# Hmgb3 (High mobility group protein B3), Rattus norvegicus [B0BN99]

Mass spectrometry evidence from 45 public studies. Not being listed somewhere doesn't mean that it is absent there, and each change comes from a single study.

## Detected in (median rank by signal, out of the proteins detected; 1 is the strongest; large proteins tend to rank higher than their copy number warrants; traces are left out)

- heart primordium	rank 390 of 7200 (1 study)
- primitive heart tube	rank 690 of 7100 (1 study)
- INS-1 cells	rank 680 of 5000 (1 study)
- INS-1E cells	rank 910 of 6300 (2 studies, 820 to 1000)
- cortical neurons	rank 790 of 3300 (2 studies, 310 to 1300)
- cerebellum molecular layer	rank 1100 of 5100 (1 study)
- thymus	rank 1100 of 3800 (1 study)
- cerebellar white matter	rank 1500 of 4900 (1 study)
- cardiomyocytes	rank 1700 of 4700 (2 studies, 1000 to 2400)
- hippocampus	rank 2200 of 8000 (3 studies, 2000 to 2800)
- glomerulus	rank 2000 of 6200 (1 study)
- PC12 cells	rank 1600 of 3700 (2 studies, 910 to 2200)
- kidney tubules	rank 2000 of 5900 (1 study)
- kidney	rank 1900 of 5100 (3 studies, 1600 to 2700)
- nucleus accumbens	rank 2200 of 5900 (2 studies, 1200 to 3100)
- ovary	rank 1400 of 2400 (1 study)
- submandibular gland	rank 2100 of 4700 (1 study)
- lung	rank 2700 of 7600 (2 studies, 2700 to 2800)
- frontal cortex	rank 2700 of 6700 (1 study)
- cultured neuronal cells	rank 2600 of 6300 (1 study)
- R28 cells	rank 2100 of 4200 (1 study)
- bone marrow mesenchymal stromal cells	rank 2900 of 7300 (1 study)
- neurointermediate lobe of pituitary	rank 2900 of 7400 (2 studies, 2500 to 3300)
- brain	rank 2200 of 3900 (3 studies, 1300 to 3300)
- medial amygdala	rank 2400 of 4500 (1 study)
- liver	rank 2200 of 3700 (2 studies, 2100 to 2300)
- astrocytes	rank 2200 of 3700 (1 study)
- cerebral cortex	rank 2300 of 3900 (1 study)
- heart	rank 2600 of 4500 (4 studies, 900 to 4400)
- heart left ventricle	rank 2400 of 3900 (1 study)
- left ventricle	rank 3000 of 5400 (1 study)
- right ventricle	rank 3300 of 5300 (1 study)
- left atrium	rank 3500 of 5600 (1 study)
- right atrium	rank 3600 of 5700 (1 study)

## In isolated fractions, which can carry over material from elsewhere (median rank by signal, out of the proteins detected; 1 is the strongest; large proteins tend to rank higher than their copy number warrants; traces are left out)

- INS-1E cells, cytoplasm	rank 400 of 6800 (1 study)
- INS-1E cells, membranes	rank 2500 of 9300 (1 study)

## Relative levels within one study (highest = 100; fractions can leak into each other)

- tumor cell spheroids 100, angiotumoroids 83, microvascular fragment spheroids 41
- fractions of INS-1E cells: cytoplasm 100, whole 28, membranes 8, nucleus 1

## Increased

- angiotumoroid (tumor cells plus microvascular fragments) vs microvascular fragment spheroid [angiotumoroids of primary rat breast tumor cells co-cultured with adipose-derived microvascular fragments in low-attachment culture vs spheroids of rat adipose-derived microvascular fragments grown in low-attachment culture]: 2x (n=4)

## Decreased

- 3 days of differentiation vs undifferentiated myoblasts [membrane-enriched fraction of rat L6 myoblast cell line differentiated into myotubes]: 1.5x (n=3)
- 7-day myotubes vs undifferentiated myoblasts [membrane-enriched fraction of rat L6 myoblast cell line differentiated into myotubes]: 1.4x (n=3)
- Tbx18 transduction vs GFP transduction [neonatal rat ventricular myocytes in culture]: 1.6x (n=5)

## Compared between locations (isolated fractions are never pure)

- defect callus with scaffold vs contralateral bone, diabetic rats, 21 days [femoral bone tissue of rats]: 1.9x higher (n=4)
- cytoplasm vs total lysate [Rattus norvegicus INS-1E cells]: 2.4x higher (n=3)
- membrane fraction vs total lysate [Rattus norvegicus INS-1E cells]: 4.5x lower (n=3)
- nucleus vs total lysate [Rattus norvegicus INS-1E cells]: 26x lower (n=3)
- kidney vs liver [Rattus norvegicus]: 1.6x higher (n=3)
- testis vs kidney [Rattus norvegicus]: 2.8x lower (n=4)